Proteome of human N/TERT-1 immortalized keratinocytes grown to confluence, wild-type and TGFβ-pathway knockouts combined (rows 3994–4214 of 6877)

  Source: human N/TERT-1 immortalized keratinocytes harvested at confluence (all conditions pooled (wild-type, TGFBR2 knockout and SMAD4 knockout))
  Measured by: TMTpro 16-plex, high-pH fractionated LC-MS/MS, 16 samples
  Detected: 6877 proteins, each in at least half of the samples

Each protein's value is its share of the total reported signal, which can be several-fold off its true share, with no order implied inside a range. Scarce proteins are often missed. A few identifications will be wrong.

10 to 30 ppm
gene	name
ABCA12	Glucosylceramide transporter ABCA12
ABRAXAS1	BRCA1-A complex subunit Abraxas 1
ADARB1	Double-stranded RNA-specific editase 1
ADGRG6	Adhesion G-protein coupled receptor G6
ADIRF	Adipogenesis regulatory factor
AFAP1L1	Actin filament-associated protein 1-like 1
AGAP3	Arf-GAP with GTPase, ANK repeat and PH domain-containing protein 3
AIDA	Axin interactor, dorsalization-associated protein
AKR1C1	Aldo-keto reductase family 1 member C1
ALG9	Alpha-1,2-mannosyltransferase ALG9
AMOTL1	Angiomotin-like protein 1
ANGPTL4	Angiopoietin-related protein 4
ANKRD11	Ankyrin repeat domain-containing protein 11
AP3M1	AP-3 complex subunit mu-1
APBB2	Amyloid beta precursor protein binding family B member 2
ARFGAP2	ADP-ribosylation factor GTPase-activating protein 2
ARHGEF11	Rho guanine nucleotide exchange factor 11
ARL15	ADP-ribosylation factor-like protein 15
ARL6IP1	ADP-ribosylation factor-like protein 6-interacting protein 1
ARSB	Arylsulfatase B
ARVCF	Splicing regulator ARVCF
ATG9A	Autophagy-related protein 9A
ATM	Serine-protein kinase ATM
ATP5F1E	ATP synthase F(1) complex subunit epsilon, mitochondrial
BAZ2B	Bromodomain adjacent to zinc finger domain protein 2B
BCL11B	B-cell lymphoma/leukemia 11B
BEND3	BEN domain-containing protein 3
BMPR2	Bone morphogenetic protein receptor type-2
BRPF1	Peregrin
C19orf47	Uncharacterized protein C19orf47
C1GALT1C1	C1GALT1-specific chaperone 1
C1orf21	Uncharacterized protein C1orf21
C6orf132	Uncharacterized protein C6orf132
C6orf89	Bombesin receptor-activated protein C6orf89
CA2	Carbonic anhydrase 2
CALML3	Calmodulin-like protein 3
CCNH	Cyclin-H
CERS5	Ceramide synthase 5
CGN	Cingulin
CHD9	Chromodomain-helicase-DNA-binding protein 9
CHRAC1	Chromatin accessibility complex protein 1
CISD3	CDGSH iron-sulfur domain-containing protein 3, mitochondrial
CLDND1	Claudin domain-containing protein 1
CLMN	Calmin
CMPK1	UMP-CMP kinase
COPS8	COP9 signalosome complex subunit 8
COPZ1	Coatomer subunit zeta-1
COQ6	Ubiquinone biosynthesis monooxygenase COQ6, mitochondrial
COX14	Cytochrome c oxidase assembly protein COX14
CUSTOS	Protein CUSTOS
CUTA	Protein CutA
CYP2U1	Cytochrome P450 2U1
DENND4C	DENN domain-containing protein 4C
DHX35	Probable ATP-dependent RNA helicase DHX35
DIPK2A	Divergent protein kinase domain 2A
DNAJC15	DnaJ homolog subfamily C member 15
DOCK5	Dedicator of cytokinesis protein 5
DPYSL3	Dihydropyrimidinase-related protein 3
DTD1	D-aminoacyl-tRNA deacylase 1
DYM	Dymeclin
ECM1	Extracellular matrix protein 1
EDEM1	ER degradation-enhancing alpha-mannosidase-like protein 1
EFCAB14	EF-hand calcium-binding domain-containing protein 14
ELF1	ETS-related transcription factor Elf-1
ELP1	Elongator complex protein 1
EMP2	Epithelial membrane protein 2
ENTPD5	Nucleoside diphosphate phosphatase ENTPD5
EPS8L1	Epidermal growth factor receptor kinase substrate 8-like protein 1
FAM111A	Serine protease FAM111A
FAM234A	Protein FAM234A
FCHO2	F-BAR domain only protein 2
FHL3	Four and a half LIM domains protein 3
FKRP	Ribitol 5-phosphate transferase FKRP
FMC1	Protein FMC1 homolog
FURIN	Furin
GCAT	2-amino-3-ketobutyrate coenzyme A ligase, mitochondrial
GDAP2	Ganglioside-induced differentiation-associated protein 2
GJA1	Gap junction alpha-1 protein
GMPPB	Mannose-1-phosphate guanylyltransferase catalytic subunit beta
GNA12	Guanine nucleotide-binding protein subunit alpha-12
GNA15	Guanine nucleotide-binding protein subunit alpha-15
GOSR2	Golgi SNAP receptor complex member 2
GPATCH1	G patch domain-containing protein 1
GRAMD4	GRAM domain-containing protein 4
HBS1L	HBS1-like protein
HINT1	Adenosine 5'-monophosphoramidase HINT1
HMGB3	High mobility group protein B3
IFI30	Gamma-interferon-inducible lysosomal thiol reductase
IFNGR1	Interferon gamma receptor 1
IL17RA	Interleukin-17 receptor A
INTS15	Integrator complex subunit 15
IRF2BP2	Interferon regulatory factor 2-binding protein 2
ISCA1	Iron-sulfur cluster assembly 1 homolog, mitochondrial
ITFG1	T-cell immunomodulatory protein
ITGA1	Integrin alpha-1
KCNK6	Potassium channel subfamily K member 6
KDM3B	Lysine-specific demethylase 3B
KIF16B	Kinesin-like protein KIF16B
KLC3	Kinesin light chain 3
KRT7	Keratin, type II cytoskeletal 7
KRT72	Keratin, type II cytoskeletal 72
KRT75	Keratin, type II cytoskeletal 75
L3MBTL3	Lethal(3)malignant brain tumor-like protein 3
LSM5	U6 snRNA-associated Sm-like protein LSm5
LTBP2	Latent-transforming growth factor beta-binding protein 2
LYSMD3	LysM and putative peptidoglycan-binding domain-containing protein 3
MACROD1	ADP-ribose glycohydrolase MACROD1
MAP1LC3B	Microtubule-associated protein 1 light chain 3 beta
MED18	Mediator of RNA polymerase II transcription subunit 18
MED20	Mediator of RNA polymerase II transcription subunit 20
MED22	Mediator of RNA polymerase II transcription subunit 22
MED27	Mediator of RNA polymerase II transcription subunit 27
MED29	Mediator of RNA polymerase II transcription subunit 29
MPHOSPH6	M-phase phosphoprotein 6
MSH3	DNA mismatch repair protein Msh3
MTFMT	Methionyl-tRNA formyltransferase, mitochondrial
MTMR1	Phosphatidylinositol-3-phosphate phosphatase MTMR1
MTRES1	Mitochondrial transcription rescue factor 1
MVK	Mevalonate kinase
MYADM	Myeloid-associated differentiation marker
NANS	N-acetylneuraminate-9-phosphate synthase
NDE1	Nuclear distribution protein nudE homolog 1
NDUFAF5	Arginine-hydroxylase NDUFAF5, mitochondrial
NELFA	Negative elongation factor A
NELFE	Negative elongation factor E
NFIB	Nuclear factor 1 B-type
NHLRC3	NHL repeat-containing protein 3
NIBAN1	Protein Niban 1
NSD2	Histone-lysine N-methyltransferase NSD2
NUS1	Dehydrodolichyl diphosphate synthase complex subunit NUS1
NUTF2	Nuclear transport factor 2
ORC1	Origin recognition complex subunit 1
PAFAH1B1	Platelet-activating factor acetylhydrolase IB subunit beta
PAFAH2	Platelet-activating factor acetylhydrolase 2, cytoplasmic
PARD6G	Partitioning defective 6 homolog gamma
PARP4	Protein mono-ADP-ribosyltransferase PARP4
PAWR	PRKC apoptosis WT1 regulator protein
PCMT1	Protein-L-isoaspartate(D-aspartate) O-methyltransferase
PDCD5	Programmed cell death protein 5
PELO	Protein pelota homolog
PNPO	Pyridoxine-5'-phosphate oxidase
POLB	DNA polymerase beta
POLE	DNA polymerase epsilon catalytic subunit A
POLE3	DNA polymerase epsilon subunit 3
PORCN	Protein-serine O-palmitoleoyltransferase porcupine
PREP	Prolyl endopeptidase
PREPL	Prolyl endopeptidase-like
PSAT1	Phosphoserine aminotransferase
PSEN1	Presenilin-1
PTGS2	Prostaglandin G/H synthase 2
PTPN3	Tyrosine-protein phosphatase non-receptor type 3
QTRT1	Queuine tRNA-ribosyltransferase catalytic subunit 1
RABAC1	Prenylated Rab acceptor protein 1
RAMAC	RNA guanine-N7 methyltransferase activating subunit
RAP1GDS1	Rap1 GTPase-GDP dissociation stimulator 1
RASAL2	Ras GTPase-activating protein nGAP
RCE1	CAAX prenyl protease 2
RDH10	Retinol dehydrogenase 10
RECQL5	ATP-dependent DNA helicase Q5
RNPEP	Aminopeptidase B
RPA2	Replication protein A 32 kDa subunit
RPS29	Small ribosomal subunit protein uS14
RSBN1L	Lysine-specific demethylase RSBN1L
RYBP	RING1 and YY1-binding protein
SAP130	Histone deacetylase complex subunit SAP130
SEMA3F	Semaphorin-3F
SENP1	Sentrin-specific protease 1
SETX	Probable helicase senataxin
SIKE1	Suppressor of IKBKE 1
SLC25A32	Solute carrier family 25 member 32
SLC25A44	Solute carrier family 25 member 44
SLC25A51	Mitochondrial nicotinamide adenine dinucleotide transporter SLC25A51
SLC26A6	Solute carrier family 26 member 6
SLC27A3	Long-chain fatty acid transport protein 3
SLC2A6	Solute carrier family 2, facilitated glucose transporter member 6
SLC35C1	GDP-fucose transporter 1
SLC35E1	Solute carrier family 35 member E1
SLC39A13	Zinc transporter ZIP13
SLC5A3	Sodium/myo-inositol cotransporter
SLX9	Ribosome biogenesis protein SLX9 homolog
SPNS1	Protein spinster homolog 1
SPRY4	Protein sprouty homolog 4
STK39	STE20/SPS1-related proline-alanine-rich protein kinase
SYS1	Protein SYS1 homolog
TAF12	Transcription initiation factor TFIID subunit 12
TAF9	Transcription initiation factor TFIID subunit 9
TAPBPL	Tapasin-related protein
TFG	Protein TFG
THNSL1	Threonine synthase-like 1
THSD4	Thrombospondin type-1 domain-containing protein 4
TMEM223	Transmembrane protein 223
TMEM230	Transmembrane protein 230
TMEM41A	Transmembrane protein 41A
TMUB2	Transmembrane and ubiquitin-like domain-containing protein 2
TOP3B	DNA topoisomerase 3-beta-1
TRAPPC5	Trafficking protein particle complex subunit 5
TRIP6	Thyroid receptor-interacting protein 6
TRIT1	tRNA dimethylallyltransferase
TRMT112	Multifunctional methyltransferase subunit TRM112-like protein
TRUB1	Pseudouridylate synthase TRUB1
TSPAN31	Tetraspanin-31
TTC7A	Tetratricopeptide repeat protein 7A
TUBG1	Tubulin gamma-1 chain
TWF2	Twinfilin-2
TWSG1	Twisted gastrulation protein homolog 1
UBE3A	Ubiquitin-protein ligase E3A
UBP1	Upstream-binding protein 1
UCHL1	Ubiquitin carboxyl-terminal hydrolase isozyme L1
UFC1	Ubiquitin-fold modifier-conjugating enzyme 1
UIMC1	BRCA1-A complex subunit RAP80
VAC14	Protein VAC14 homolog
XRCC4	DNA repair protein XRCC4
XRN1	5'-3' exoribonuclease 1
YEATS2	YEATS domain-containing protein 2
YIPF3	Protein YIPF3
ZBTB40	Zinc finger and BTB domain-containing protein 40
ZCCHC9	Zinc finger CCHC domain-containing protein 9
ZDHHC17	Palmitoyltransferase ZDHHC17
ZFP91	E3 ubiquitin-protein ligase ZFP91
ZNF148	Zinc finger protein 148
ZNF516	Zinc finger protein 516